VLN3 – Villin-3 in Oryza sativa

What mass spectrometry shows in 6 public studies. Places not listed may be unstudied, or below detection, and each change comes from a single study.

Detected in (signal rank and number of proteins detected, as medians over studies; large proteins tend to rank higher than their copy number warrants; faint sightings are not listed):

- leaf  rank 1700 of 6800 (4 studies, 1100 to 2200)
- seedling  rank 1400 of 4200 (1 study)
- shoot (Oryza sativa with Rhizoctonia solani)  rank 1500 of 4300 (1 study)
- leaf (Oryza sativa with Magnaporthe oryzae)  rank 1100 of 2300 (1 study)
- shoot  rank 1700 of 4300 (1 study)
- seed  rank 3500 of 6000 (1 study)

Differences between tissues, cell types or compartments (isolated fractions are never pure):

- seed vs leaf — Oryza sativa — 2.2-fold lower (n=3)